## Atp6v1e2, V-type proton ATPase subunit E 2, Mus musculus

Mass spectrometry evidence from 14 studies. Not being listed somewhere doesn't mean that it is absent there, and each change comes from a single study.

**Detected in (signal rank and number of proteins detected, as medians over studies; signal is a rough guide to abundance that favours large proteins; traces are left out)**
* cortical GFP-negative cells: no. 800 of 4700 (1 study)
* sperm: no. 1000 of 4200 (3 studies, 720 to 1200)
* round spermatids: no. 1700 of 6100 (2 studies, 1600 to 1800)
* testis: no. 1700 of 5500 (4 studies, 1300 to 2600)
* ovary: no. 3300 of 7900 (1 study)
* kidney glomerulus: no. 3500 of 8800 (1 study)

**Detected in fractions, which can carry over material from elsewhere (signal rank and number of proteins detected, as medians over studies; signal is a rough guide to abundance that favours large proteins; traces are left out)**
* prefrontal cortex, synaptic membranes: no. 710 of 3100 (1 study)
* striatum, synaptic membranes: no. 710 of 3000 (1 study)

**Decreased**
* bispecific anti-sclerostin/DKK1 antibody vs vehicle, in chronic kidney disease mice — tibial cortical bone of adult male C57BL/6JCrl mice with bone marrow removed — 4.2-fold (n=5)
* Mov10l1 conditional knockout vs littermate control — testes of adult mice — 3.6-fold (n=5)

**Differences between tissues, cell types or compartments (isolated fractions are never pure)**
* GFP-positive interneurons vs GFP-negative cells, both sham — Mus musculus — 4.3-fold lower (n=6)